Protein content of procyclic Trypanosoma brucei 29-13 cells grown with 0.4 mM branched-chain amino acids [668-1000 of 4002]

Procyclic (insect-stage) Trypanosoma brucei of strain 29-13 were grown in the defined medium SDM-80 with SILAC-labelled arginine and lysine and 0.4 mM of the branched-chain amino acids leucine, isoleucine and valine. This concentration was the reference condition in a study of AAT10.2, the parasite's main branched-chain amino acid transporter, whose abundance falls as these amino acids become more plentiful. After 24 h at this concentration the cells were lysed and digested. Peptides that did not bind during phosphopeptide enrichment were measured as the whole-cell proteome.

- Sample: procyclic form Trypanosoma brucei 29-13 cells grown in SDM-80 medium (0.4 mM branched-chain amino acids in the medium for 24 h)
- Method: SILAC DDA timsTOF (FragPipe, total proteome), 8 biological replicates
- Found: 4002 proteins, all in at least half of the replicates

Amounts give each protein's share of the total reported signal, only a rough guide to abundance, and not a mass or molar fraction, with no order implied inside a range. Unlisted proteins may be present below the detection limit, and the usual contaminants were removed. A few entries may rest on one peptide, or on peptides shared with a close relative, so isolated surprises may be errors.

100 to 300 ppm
symbol	protein
PIFTC3	Intraflagellar transport protein 56 homolog
Tb05.5K5.200	Guanine deaminase
Tb05.5K5.30	
Tb10.v4.0033	
Tb11.0845	Dynein light chain
Tb11.1370	Uncharacterized protein
Tb11.v5.0160	
Tb11.v5.0162	
Tb11.v5.0172	
Tb11.v5.0196	
Tb11.v5.0246	
Tb11.v5.0331	
Tb11.v5.0420	
Tb11.v5.0480	
Tb11.v5.0527	
Tb11.v5.0611	
Tb11.v5.0670	
Tb11.v5.0832	
Tb11.v5.0904	
Tb11.v5.1057	
TB927.1.1700	AATF leucine zipper-containing domain-containing protein
TB927.1.3000	Aminoacylase, putative
TB927.1.3180	40S ribosomal protein S11, putative
TB927.1.3200	Phosphatase-like protein, putative
Tb927.1.3830	
TB927.1.4050	Serine/threonine-protein phosphatase
Tb927.10.10010	
Tb927.10.10830	
Tb927.10.11020	
Tb927.10.11250	
Tb927.10.11700	
Tb927.10.11930	
Tb927.10.12090	
Tb927.10.1210	
Tb927.10.12330	
Tb927.10.12370	
Tb927.10.12430	
Tb927.10.1250	
Tb927.10.13110	
Tb927.10.13430	
Tb927.10.13510	
Tb927.10.13560	
Tb927.10.13710	
Tb927.10.13800	
Tb927.10.14010	
Tb927.10.14030	
Tb927.10.14330	
Tb927.10.14580	
Tb927.10.14770	
Tb927.10.14990	
Tb927.10.15360	
Tb927.10.1560	
Tb927.10.170	
Tb927.10.190	
Tb927.10.2290	
Tb927.10.2350	
Tb927.10.2380	
Tb927.10.2490	
Tb927.10.2620	
Tb927.10.2730	
Tb927.10.3500	
Tb927.10.3570	
Tb927.10.4000	
Tb927.10.4180	
Tb927.10.4240	
Tb927.10.470	
Tb927.10.4850	
Tb927.10.4940	
Tb927.10.5350	
Tb927.10.5380	
Tb927.10.5450	
Tb927.10.5760	
Tb927.10.6260	
Tb927.10.6680	
Tb927.10.6940	
Tb927.10.6960	
Tb927.10.7060	
Tb927.10.7090	
Tb927.10.7620	
Tb927.10.7810	
Tb927.10.8200	
Tb927.10.8930	
Tb927.10.8980	
Tb927.10.9050	
Tb927.10.9650	
Tb927.10.9830	
Tb927.10.9910	
Tb927.11.10025	
Tb927.11.10670	
Tb927.11.10770	
Tb927.11.10860	
Tb927.11.11080	
Tb927.11.11220	
Tb927.11.11380	
Tb927.11.11520	
Tb927.11.11900	
Tb927.11.1250	
Tb927.11.12540	
Tb927.11.1270	
Tb927.11.13360	
Tb927.11.1370	
Tb927.11.13870	
Tb927.11.14100	
Tb927.11.14200	
Tb927.11.14430	
Tb927.11.14880	
Tb927.11.14960	
Tb927.11.14970	
Tb927.11.15130	
Tb927.11.15190	
Tb927.11.15240	
Tb927.11.15680	
Tb927.11.16030	
Tb927.11.16160	
Tb927.11.1620	
Tb927.11.16550	
Tb927.11.1660	
Tb927.11.1670	
Tb927.11.16970	
Tb927.11.17015	
Tb927.11.1710	
Tb927.11.2130	
Tb927.11.2370	
Tb927.11.2470	
Tb927.11.2730	
Tb927.11.2950	
Tb927.11.3120	
Tb927.11.3290	
Tb927.11.3380	
Tb927.11.370	
Tb927.11.3770	
Tb927.11.3900	
Tb927.11.4210	
Tb927.11.4530	
Tb927.11.4780	
Tb927.11.4910	
Tb927.11.4980	
Tb927.11.5050	
Tb927.11.5250	
Tb927.11.530	
Tb927.11.5850	
Tb927.11.6040	
Tb927.11.6130	
Tb927.11.6630	
Tb927.11.670	
Tb927.11.6720	
Tb927.11.6830	
Tb927.11.7100	
Tb927.11.7560	
Tb927.11.7780	
Tb927.11.800	
Tb927.11.8210	
Tb927.11.8770	
Tb927.11.8870	
Tb927.11.8880	
Tb927.11.8950	
Tb927.11.9040	
Tb927.11.9080	
Tb927.11.9880	
Tb927.2.2160	
Tb927.2.2430	
Tb927.2.3180	
Tb927.2.4110	
Tb927.2.4240	
Tb927.2.5130	
Tb927.2.5150	
Tb927.2.5240	
Tb927.2.5270	
Tb927.3.1670	
Tb927.3.1690	
Tb927.3.1920	
Tb927.3.2310	
Tb927.3.3190	
Tb927.3.3330	
Tb927.3.4040	
Tb927.3.4160	
Tb927.3.4250	
Tb927.3.4260	
Tb927.3.4840	
Tb927.3.5010	
Tb927.3.5060	
Tb927.4.1850	
Tb927.4.2060	
Tb927.4.2240	
Tb927.4.2450	
Tb927.4.2750	
Tb927.4.2880	
Tb927.4.3840	
Tb927.4.3850	
Tb927.4.3890	
Tb927.4.4150	
Tb927.4.4910	
Tb927.4.5340	
Tb927.4.760	
Tb927.5.1100	
Tb927.5.1140	
Tb927.5.1460	
Tb927.5.1490	
Tb927.5.1560	
Tb927.5.1730	Ecotin-like protein 4
Tb927.5.1810	
Tb927.5.2320	
Tb927.5.2960	
Tb927.5.3030	
Tb927.5.3090	
Tb927.5.3170	
Tb927.5.3250	
Tb927.5.3510	
Tb927.5.3830	Dihydroorotate dehydrogenase (fumarate)
Tb927.5.4020	
Tb927.5.4040	
Tb927.5.4310	
Tb927.5.4330	
Tb927.5.520	
Tb927.5.940	
Tb927.6.1570	
Tb927.6.1870	
Tb927.6.1900	
Tb927.6.2010	
Tb927.6.2200	
Tb927.6.2390	
Tb927.6.2460	
Tb927.6.2550	
Tb927.6.2940	
Tb927.6.3090	
Tb927.6.3100	
Tb927.6.3210	
Tb927.6.3500	
Tb927.6.3630	
Tb927.6.3890	
Tb927.6.400	
Tb927.6.4210	
Tb927.6.4540	
Tb927.6.4650	
Tb927.6.4740	
Tb927.6.4800	
Tb927.6.4970	
Tb927.6.600	
Tb927.6.640	
Tb927.7.1130	
Tb927.7.1910	
Tb927.7.1920	
Tb927.7.2120	
Tb927.7.2240	
Tb927.7.2300	
Tb927.7.2360	
Tb927.7.2390	
Tb927.7.2590	
Tb927.7.2650	
Tb927.7.2680	
Tb927.7.280	
Tb927.7.3040	
Tb927.7.3120	
Tb927.7.3410	
Tb927.7.3420	
Tb927.7.4120	
Tb927.7.4420	
Tb927.7.4700	
Tb927.7.5560	
Tb927.7.5680	
Tb927.7.5700	
Tb927.7.6260	
Tb927.7.6270	
Tb927.7.650	
Tb927.7.6620	
Tb927.7.6770	
Tb927.7.6980	
Tb927.7.700	
Tb927.7.7210	
Tb927.7.7410	
Tb927.7.840	
Tb927.7.920	
Tb927.8.1570	
Tb927.8.1740	
Tb927.8.1840	
Tb927.8.1950	
Tb927.8.1960	
Tb927.8.2000	
Tb927.8.2600	
Tb927.8.2740	
Tb927.8.3380	
Tb927.8.3690	isocitrate dehydrogenase
Tb927.8.4210	
Tb927.8.4330	
Tb927.8.4810	
Tb927.8.5090	
Tb927.8.5380	
Tb927.8.570	
Tb927.8.5780	
Tb927.8.6200	
Tb927.8.690	
Tb927.8.730	
Tb927.8.7400	
Tb927.8.750	
Tb927.8.8200	
Tb927.8.8330	
Tb927.9.10400	
Tb927.9.11230	
Tb927.9.11330	
Tb927.9.12070	
Tb927.9.12110	
Tb927.9.12360	
Tb927.9.12500	
Tb927.9.12770	
Tb927.9.13440	
Tb927.9.13490	
Tb927.9.13520	
Tb927.9.14430	
Tb927.9.15290	
Tb927.9.1810	
Tb927.9.2010	
Tb927.9.2120	
Tb927.9.2390	
Tb927.9.2580	
Tb927.9.2980	
Tb927.9.3400	
Tb927.9.4200	
Tb927.9.4520	
Tb927.9.4960	
Tb927.9.6060	
Tb927.9.6090	
Tb927.9.7110	
Tb927.9.7720	
Tb927.9.8450	
Tb927.9.8720	
Tb927.9.8950	
Tb927.9.9000	
Tb927.9.9020	
Tb927.9.9100	
Tb927.9.9780	
Tb927.9.9840	
XAC1	PBP1-interacting protein XAC1
ZCH321	RNA-binding protein ZCH321